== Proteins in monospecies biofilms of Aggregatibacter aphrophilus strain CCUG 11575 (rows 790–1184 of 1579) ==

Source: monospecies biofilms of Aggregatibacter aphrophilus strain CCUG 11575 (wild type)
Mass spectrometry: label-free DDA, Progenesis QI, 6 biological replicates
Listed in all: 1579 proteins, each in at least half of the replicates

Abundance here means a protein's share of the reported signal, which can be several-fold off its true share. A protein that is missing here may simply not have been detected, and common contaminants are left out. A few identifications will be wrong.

Gene,Protein name,Amount (ppm)
DOL88_03405,Type I restriction-modification system endonuclease,62
DOL88_08355,Phosphatase PAP2 family protein,62
zapA,Cell division protein ZapA,62
alr,Alanine racemase,62
dnaJ,Chaperone protein DnaJ,61
DOL88_04490,Uncharacterized protein,61
DOL88_02490,Cystathionine beta-lyase,61
DOL88_03815,Pseudouridine synthase,61
malQ,"Alpha-1,4 glucan phosphorylase",61
DOL88_05295,Aspartate/glutamate racemase family protein,61
DOL88_03425,DNA-binding transcriptional regulator OxyR,61
mukF,Chromosome partition protein MukF,61
ribB,"3,4-dihydroxy-2-butanone 4-phosphate synthase",60
argR,Arginine repressor,60
DOL88_09030,HpaII family restriction endonuclease,60
prmA,Ribosomal protein L11 methyltransferase,60
DOL88_03750,MBL fold metallo-hydrolase,60
lldD,L-lactate dehydrogenase,60
mltC,Membrane-bound lytic murein transglycosylase C,60
DOL88_04180,DUF2827 family protein,60
DOL88_03720,MCE family protein,59
treC,"Alpha,alpha-phosphotrehalase",59
proA,Gamma-glutamyl phosphate reductase,59
wapA,Cell wall-associated polypeptide CWBP200,59
pflA,Pyruvate formate-lyase-activating enzyme,59
galM,Aldose 1-epimerase,59
DOL88_06810,"(2E,6E)-farnesyl diphosphate synthase",58
ptsN,Nitrogen regulatory protein,58
prfC,Peptide chain release factor 3,58
DOL88_08365,Glycosyltransferase,58
DOL88_03710,DUF3800 domain-containing protein,58
DOL88_05930,Protein dehydratase,57
rsmH,Ribosomal RNA small subunit methyltransferase H,57
DOL88_07055,Alpha/beta fold hydrolase,57
trpB,Tryptophan synthase beta chain,56
deaD,ATP-dependent RNA helicase DeaD,56
aroQ,3-dehydroquinate dehydratase,55
relA,GTP pyrophosphokinase,55
DOL88_01260,Replicative DNA helicase,55
DOL88_00445,Glycosyltransferase family 8 protein,55
DPV99_06310,Amino acid ABC transporter ATP-binding protein,55
tfdB,"2,4-dichlorophenol 6-monooxygenase",55
DOL88_11415,TonB-dependent receptor,55
NCTC5908_00948,Bifunctional phosphatase/peptidyl-prolyl cis-trans isomerase,55
DOL88_00870,Enoyl-CoA hydratase,55
thyA,Thymidylate synthase,54
DOL88_07250,YbaK/prolyl-tRNA synthetase associated domain-containing protein,54
murE,"UDP-N-acetylmuramoyl-L-alanyl-D-glutamate--2,6-diaminopimelate ligase",54
DOL88_10005,1-acyl-sn-glycerol-3-phosphate acyltransferase,54
DOL88_01520,Autotransporter outer membrane beta-barrel domain-containing protein,54
DOL88_04875,Polysaccharide biosynthesis protein GumC,53
DOL88_09055,EmrA/EmrK family multidrug efflux transporter periplasmic adaptor subunit,53
DOL88_04620,Uncharacterized protein,53
DOL88_00365,Glutathione-disulfide reductase,52
htpX,Protease HtpX,52
lexA,LexA repressor,52
queA,S-adenosylmethionine:tRNA ribosyltransferase-isomerase,52
trpR,Trp operon repressor homolog,52
DOL88_05530,Protein-tyrosine-phosphatase,52
DOL88_02100,FAD-dependent oxidoreductase,51
DOL88_02000,DNA recombination protein RmuC,51
iolE,Inosose dehydratase,51
DOL88_08545,ATP-dependent endonuclease,51
vasA,Type VI secretion system baseplate subunit TssF,51
ggt,Gamma-glutamyltransferase,51
ftsN,Cell division protein FtsN,50
DPV99_00425,Molybdopterin molybdenumtransferase,50
DOL88_03835,Putative NAD(P)H nitroreductase,50
DOL88_08135,,50
rpoE,RNA polymerase sigma factor,50
DOL88_06835,Histidine phosphatase family protein,50
DOL88_07665,ATP-binding cassette domain-containing protein,49
ftsY,Signal recognition particle receptor FtsY,49
parE,DNA topoisomerase 4 subunit B,49
DOL88_00190,Type VI secretion system tip protein VgrG,49
NCTC5908_01286,Uncharacterized protein,49
rbfA,Ribosome-binding factor A,49
DOL88_04510,Uncharacterized protein,49
iolD,"3D-(3,5/4)-trihydroxycyclohexane-1,2-dione acylhydrolase (Decyclizing)",49
DOL88_06330,Arabinose 5-phosphate isomerase,48
efeU,Ferrous iron uptake protein,48
hemH,Ferrochelatase,48
DPV99_04645,DeoR/GlpR family transcriptional regulator,48
DPV99_07655,TIGR00153 family protein,48
DOL88_05020,Porin,48
aspS,Aspartate--tRNA ligase,48
ispB,Octaprenyl-diphosphate synthase,48
DOL88_09215,Type VI secretion system protein TssA,47
DPV99_09715,HTH-type transcriptional repressor FabR,47
DOL88_07325,LPS export ABC transporter permease LptG,46
DOL88_04310,Pyridoxal phosphate-dependent aminotransferase,46
DOL88_00105,NTP_transf_3 domain-containing protein,46
ilvA,L-threonine dehydratase,46
DOL88_10330,Pseudouridine synthase,46
typA,50S ribosomal subunit assembly factor BipA,46
DPV99_06740,UPF0250 protein DPV99_06740,46
DPV99_09710,DNA-binding transcriptional regulator OxyR,46
hypE,Hydrogenase expression/formation protein HypE,45
pyrR,Bifunctional protein PyrR,45
proB,Glutamate 5-kinase,45
DOL88_06685,Thioredoxin domain-containing protein,45
rsmA,Ribosomal RNA small subunit methyltransferase A,45
polA,DNA polymerase I,44
DOL88_00215,Sulfatase domain-containing protein,44
DOL88_07710,Histidinol-phosphate aminotransferase family protein,44
DOL88_10055,Recombination-associated protein RdgC,44
DPV99_02815,Uncharacterized protein,44
aroC,Chorismate synthase,44
NCTC5908_02151,H+/gluconate symporter and related permeases,44
DOL88_08725,ABC transporter ATP-binding protein/permease,44
DOL88_06760,Fructosamine kinase family protein,43
NCTC5908_02381,"CRISPR-associated protein Cas5, subtype I-C/DVULG",43
trpA,Tryptophan synthase alpha chain,43
tesB,Acyl-CoA thioesterase 2,43
DOL88_09760,Nucleoside triphosphate pyrophosphohydrolase,43
NCTC5908_00693,Uncharacterized protein conserved in bacteria,43
glpK,Glycerol kinase,43
ybaK,Cys-tRNA(Pro)/Cys-tRNA(Cys) deacylase,42
DOL88_09740,Nucleoid-associated protein DOL88_09740,42
lptB,Lipopolysaccharide export system ATP-binding protein LptB,42
ung,Uracil-DNA glycosylase,42
DOL88_09375,Mechanosensitive channel MscK,42
djlA,Co-chaperone protein DjlA,42
uup,ATP-binding protein Uup,42
aroB,3-dehydroquinate synthase,41
suhB_2,Inositol-1-monophosphatase,41
DPV99_11150,MerR family transcriptional regulator,41
DOL88_08380,Choline-phosphate cytidylyltransferase,41
DOL88_10710,ATP-dependent protease,41
DOL88_01505,Delta-aminolevulinic acid dehydratase,41
NCTC5906_00823,Type IV secretion system protein virB11,40
yddA_1,CDS102,40
surE,5'-nucleotidase SurE,40
DOL88_10625,UTRA domain-containing protein,40
NCTC5908_01817,Mannosyltransferase OCH1 and related enzymes,39
DOL88_06700,Carbonic anhydrase,39
DOL88_02335,Uncharacterized protein,39
ppx,Exopolyphosphatase,39
murG,UDP-N-acetylglucosamine--N-acetylmuramyl-(pentapeptide) pyrophosphoryl-undecaprenol N-acetylglucosamine transferase,39
greB,Transcription elongation factor GreB,38
DPV99_01330,Fructosamine kinase family protein,38
epmA,Elongation factor P--(R)-beta-lysine ligase,38
DOL88_09750,DUF3413 domain-containing protein,38
lrp_3,Leucine-responsive regulatory protein,38
citD,Citrate lyase acyl carrier protein,38
DOL88_09345,Dimethyl sulfoxide reductase subunit A,37
DOL88_07870,Riboflavin biosynthesis protein RibD,37
NCTC5908_02078,Competence protein ComA,37
DPV99_02630,Methyltransferase domain-containing protein,37
fdoH_1,Formate dehydrogenase iron-sulfur subunit,37
DOL88_04070,N-acetylglucosamine-6-phosphate deacetylase,37
DPV99_07510,Ribonuclease G,36
DOL88_05935,Type II secretion system F family protein,36
tmk,Thymidylate kinase,36
fucI,L-fucose isomerase,36
lepA,Elongation factor 4,36
DOL88_04935,Galactose/methyl galactoside import ATP-binding protein MglA,36
DOL88_00930,Uncharacterized protein,36
srmB,ATP-dependent RNA helicase SrmB,36
DOL88_03210,Colanic acid biosynthesis glycosyltransferase WcaL,36
lysA,Diaminopimelate decarboxylase,36
DOL88_03320,UPF0125 protein DOL88_03320,36
lptC,Lipopolysaccharide export system protein LptC,36
prfB,Peptide chain release factor 2,36
murC,UDP-N-acetylmuramate--L-alanine ligase,36
DPV99_09360,ABC transporter ATP-binding protein,35
DOL88_02770,Lipopolysaccharide heptosyltransferase family protein,35
ftsE,Cell division ATP-binding protein FtsE,35
nagZ,Beta-hexosaminidase,35
secY,Protein translocase subunit SecY,35
nagB,Glucosamine-6-phosphate deaminase,35
hisB,Histidine biosynthesis bifunctional protein HisB,35
DOL88_04420,Iron-binding protein IscA,35
DOL88_08755,Uncharacterized protein,34
DOL88_07440,DUF4189 domain-containing protein,34
lapB,Lipopolysaccharide assembly protein B,34
DOL88_03520,Maltose operon protein MalM,34
DOL88_03825,T-protein,34
DOL88_01805,UPF0145 protein DOL88_01805,34
NCTC5908_00697,1-acylglycerol-3-phosphate O-acyltransferases,34
rph,Ribonuclease PH,33
NCTC5908_01287,Uncharacterized protein,33
trmL,tRNA (cytidine(34)-2'-O)-methyltransferase,33
DOL88_08690,NADH-dependent flavin oxidoreductase,33
DOL88_10570,Uncharacterized protein,33
tatB,Sec-independent protein translocase protein TatB,33
coaBC,Coenzyme A biosynthesis bifunctional protein CoaBC,33
DOL88_02835,Lipoprotein,32
DOL88_03530,Molybdopterin molybdenumtransferase,32
bioC,Malonyl-[acyl-carrier protein] O-methyltransferase,32
DOL88_08210,Formate hydrogenlyase maturation protein HycH,32
DOL88_01695,Uncharacterized protein,32
DOL88_06030,Methylated-DNA--protein-cysteine methyltransferase,32
DOL88_08375,2-C-methyl-D-erythritol 4-phosphate cytidylyltransferase,32
DOL88_08960,VWFA domain-containing protein,32
rnr,Ribonuclease R,32
folA,Dihydrofolate reductase,32
uvrA,UvrABC system protein A,32
sstT_1,Na(+)/serine-threonine symporter,32
radA,DNA repair protein RadA,31
DOL88_03600,Catabolite repressor/activator,31
DOL88_04720,Flavodoxin family protein,31
DOL88_03020,ACP_syn_III_C domain-containing protein,31
DOL88_04050,FAD-binding protein,31
rdgB,dITP/XTP pyrophosphatase,31
DOL88_03130,N-acetyltransferase,30
mraZ,Transcriptional regulator MraZ,30
lpxL,Lipid A biosynthesis lauroyltransferase,30
metJ,Met repressor,30
DOL88_01980,TonB-dependent receptor,30
purF,Amidophosphoribosyltransferase,30
DOL88_06150,Putative gluconeogenesis factor,30
DOL88_02275,Recombinase RecA,30
hisC,Histidinol-phosphate aminotransferase,30
DOL88_10830,Uncharacterized protein,29
sdaC,Serine transporter,29
NCTC5908_01730,Pyridoxal phosphate homeostasis protein,29
asnA,Aspartate--ammonia ligase,29
DPV99_07125,Arginine ABC transporter ATP-binding protein ArtP,29
mltG,Endolytic murein transglycosylase,29
DOL88_01705,L-serine dehydratase,29
fabZ,3-hydroxyacyl-[acyl-carrier-protein] dehydratase FabZ,29
DOL88_07755,Iron-dicitrate ABC transporter ATP-binding subunit,29
DOL88_05515,Aminoimidazole riboside kinase,29
DPV99_04940,2-oxoglutarate reductase,29
DOL88_08935,Formylglycine-generating enzyme family protein,29
DOL88_05320,TonB-dependent hemoglobin/transferrin/lactoferrin family receptor,28
NCTC5908_00353,Uncharacterized metallophosphoesterase Cj0846,28
besA,Ferri-bacillibactin esterase BesA,28
ygbN,Inner membrane permease ygbN,28
lptF,Lipopolysaccharide export system permease protein LptF,28
waaF,Lipopolysaccharide heptosyltransferase II,28
DOL88_10670,Murein hydrolase activator EnvC,28
NCTC5908_00100,Glycosyltransferase family 25 (LPS biosynthesis protein),28
DOL88_00090,ABC transporter ATP-binding protein,27
DOL88_03205,Glycosyltransferase family 1 protein,27
DOL88_02070,Cell shape protein MreC,27
DOL88_07700,Hemerythrin domain-containing protein,27
DOL88_09940,Metallophos domain-containing protein,27
rlmH,Ribosomal RNA large subunit methyltransferase H,27
ddl,D-alanine--D-alanine ligase,27
pth,Peptidyl-tRNA hydrolase,27
DOL88_09580,Uncharacterized protein,27
DPV99_00950,TolC family protein,27
murQ,N-acetylmuramic acid 6-phosphate etherase,27
rnhB,Ribonuclease HII,27
glpX,"Fructose-1,6-bisphosphatase",27
leuA,2-isopropylmalate synthase,26
cmoA,Carboxy-S-adenosyl-L-methionine synthase,26
puuB,Gamma-glutamylputrescine oxidoreductase,26
DOL88_06325,3-deoxy-D-manno-octulosonate 8-phosphate phosphatase KdsC,26
trpD,Anthranilate phosphoribosyltransferase,26
DOL88_02270,DUF4424 domain-containing protein,26
NCTC5908_02384,Uncharacterized protein predicted to be involved in DNA repair,26
DOL88_03465,Uncharacterized protein,26
yhgF,30S ribosomal protein S1,26
pheA,Bifunctional chorismate mutase/prephenate dehydratase,26
NCTC5908_00438,H+/gluconate symporter and related permeases,26
hscB,Co-chaperone protein HscB homolog,26
gcvA,Gcv operon activator,25
tsaD,tRNA N6-adenosine threonylcarbamoyltransferase,25
DOL88_05485,ABC transporter ATP-binding protein,25
DOL88_11225,Uncharacterized protein,25
hslO,33 kDa chaperonin,25
DOL88_08370,Lytic murein transglycosylase,25
DOL88_01880,Uracil-DNA glycosylase family protein,25
hisF,Imidazole glycerol phosphate synthase subunit HisF,25
DPV99_11755,Spermidine/putrescine ABC transporter permease PotC,25
DOL88_08190,Formate dehydrogenase subunit alpha,25
DOL88_06145,Dipeptidase PepE,25
coaA,Pantothenate kinase,25
purH,Bifunctional purine biosynthesis protein PurH,25
DOL88_07650,Gfo/Idh/MocA family oxidoreductase,25
uvrD,DNA helicase,25
aroA,3-phosphoshikimate 1-carboxyvinyltransferase,24
proC,Pyrroline-5-carboxylate reductase,24
DOL88_02975,Cof-type HAD-IIB family hydrolase,24
fnr,Fumarate and nitrate reduction regulatory protein,24
trmB,tRNA (guanine-N(7)-)-methyltransferase,24
DOL88_10820,Cupin,24
oppD,ABC transporter ATP-binding protein,23
pgeF,Purine nucleoside phosphorylase,23
NCTC5908_00514,Uncharacterized ABC transporter ATP-binding protein HI_1087,23
DPV99_08830,Acetolactate synthase 2 small subunit,23
DOL88_11160,Putative assembly protein,23
rlmJ,Ribosomal RNA large subunit methyltransferase J,23
NCTC5906_01722,Toxin VasX N-terminal region domain-containing protein,23
DOL88_09515,3-deoxy-D-manno-octulosonic acid transferase,22
NCTC5908_02038,NAD(P)H nitroreductase,22
DOL88_02670,MFS transporter,22
DOL88_06925,DUF560 domain-containing protein,22
rlmL,Ribosomal RNA large subunit methyltransferase K/L,22
dacB,D-alanyl-D-alanine carboxypeptidase dacB,22
citC,[Citrate [pro-3S]-lyase] ligase,22
DOL88_04505,WG repeat-containing protein,22
DOL88_02355,Uncharacterized protein,22
arsC,Arsenate reductase,22
DOL88_08250,Uncharacterized protein,22
DOL88_00250,Transcriptional regulator,22
DOL88_10635,Endonuclease,22
fbpA,Major ferric iron-binding protein,22
DOL88_00880,Shikimate 5-dehydrogenase,22
DOL88_10535,Uncharacterized protein,22
truD,tRNA pseudouridine synthase D,22
fdnI,Formate dehydrogenase-N subunit gamma,21
matP,Macrodomain Ter protein,21
DPV99_11760,Putrescine-binding periplasmic protein,21
DPV99_05985,Uncharacterized protein,21
DOL88_05260,Penicillin-insensitive murein endopeptidase,21
NCTC5908_00728,Protein TonB,21
nuoI,NADH-quinone oxidoreductase subunit I,21
DPV99_11105,Carboxypeptidase regulatory-like domain-containing protein,21
ycjX,Predicted ATPase,21
DOL88_07035,23S rRNA accumulation protein YceD,21
cpxA,Histidine kinase,21
DOL88_05705,ArsC family reductase,21
DPV99_08895,3-oxoacyl-ACP reductase FabG,21
DOL88_00430,LPS biosynthesis glycosyltransferase,20
thiD,Bifunctional hydroxymethylpyrimidine kinase/phosphomethylpyrimidine kinase,20
ispD,2-C-methyl-D-erythritol 4-phosphate cytidylyltransferase,20
nqrB,Na(+)-translocating NADH-quinone reductase subunit B,20
DOL88_11005,DNA polymerase III subunit alpha,20
DOL88_03565,TonB-dependent siderophore receptor,20
fabH_3,3-oxoacyl-[acyl-carrier-protein] synthase 3,20
ubiG,Ubiquinone biosynthesis O-methyltransferase,20
DOL88_10460,DUF4123 domain-containing protein,20
DPV99_11580,ABC transporter permease,20
DOL88_08715,Uncharacterized protein,20
ubiD,3-octaprenyl-4-hydroxybenzoate carboxy-lyase,20
hemC,Porphobilinogen deaminase,20
tdk,Thymidine kinase,20
nanE,Putative N-acetylmannosamine-6-phosphate 2-epimerase,20
DOL88_07985,Deoxyguanosinetriphosphate triphosphohydrolase-like protein,20
DOL88_05880,PhoH family protein,20
DOL88_11310,Cell envelope integrity protein TolA,20
DOL88_05985,Heavy metal translocating P-type ATPase,19
DOL88_03975,TlpA family protein disulfide reductase,19
DOL88_08535,ABC transporter ATP-binding protein,19
leuC,3-isopropylmalate dehydratase large subunit,19
NCTC5908_01485,Lipoprotein HlpB,19
NCTC5908_01181,Domain of uncharacterized function (DUF477),19
DPV99_08925,Outer membrane lipoprotein carrier protein LolA,19
DOL88_03925,L-lactate permease,19
DOL88_04485,DUF4123 domain-containing protein,19
DOL88_01635,Thiol reductant ABC exporter subunit CydD,18
mtnN,5'-methylthioadenosine/S-adenosylhomocysteine nucleosidase,18
DOL88_09700,MOSC domain-containing protein,18
DOL88_01785,Uncharacterized protein,18
DOL88_07100,YchF/TatD family DNA exonuclease,18
lipA,Lipoyl synthase,18
sdcS_1,Na(+)/dicarboxylate symporter,18
DPV99_10180,DUF808 domain-containing protein,18
mutL,DNA mismatch repair protein MutL,18
sfsA,Sugar fermentation stimulation protein homolog,18
ubiE,Ubiquinone/menaquinone biosynthesis C-methyltransferase UbiE,18
cobB,NAD-dependent protein deacylase,18
DOL88_00460,Translocation/assembly module TamB,18
DOL88_09390,Uncharacterized protein,18
plsX,Phosphate acyltransferase,18
DOL88_04625,UPF0246 protein DOL88_04625,18
kdkA,3-deoxy-D-manno-octulosonic acid kinase,17
mutS,DNA mismatch repair protein MutS,17
rsfS,Ribosomal silencing factor RsfS,17
menF,Isochorismate synthase MenF,17
recC,RecBCD enzyme subunit RecC,17
DPV99_06825,Protein PsiE,17
DOL88_07960,Transketolase,17
pyrE,Orotate phosphoribosyltransferase,17
thiQ,Thiamine import ATP-binding protein ThiQ,17
apaH,"Bis(5'-nucleosyl)-tetraphosphatase, symmetrical",17
uvrB,UvrABC system protein B,17
dxr,1-deoxy-D-xylulose 5-phosphate reductoisomerase,17
gntK,Gluconokinase,17
DOL88_01455,ADP compounds hydrolase NudE,17
DOL88_11515,Oligopeptide ABC transporter ATP-binding protein OppF,17
ispE,4-diphosphocytidyl-2-C-methyl-D-erythritol kinase,16
DOL88_08020,NAD-dependent DNA ligase,16
dprA,DNA-protecting protein DprA,16
bioD1,ATP-dependent dethiobiotin synthetase BioD,16
minC,Probable septum site-determining protein MinC,16
miaA,tRNA dimethylallyltransferase,16
DPV99_00460,TonB-dependent receptor,16
NCTC5908_00226,DUF4153 domain-containing protein,16
pxpA,5-oxoprolinase subunit A,16
thiI,tRNA sulfurtransferase,16
DPV99_09445,FAD:protein FMN transferase,16
ligA,DNA ligase,16
glnE,Bifunctional glutamine synthetase adenylyltransferase/adenylyl-removing enzyme,16
DOL88_10050,MliC domain-containing protein,16
DOL88_00465,Autotransporter assembly factor TamA,16
DOL88_04925,Aerobic respiration control sensor protein,16
msbA_1,Lipid A export ATP-binding/permease protein MsbA,16
DOL88_08955,Uncharacterized protein,16
DOL88_06750,Protease SohB,15
DOL88_10170,"D,D-heptose 1,7-bisphosphate phosphatase",15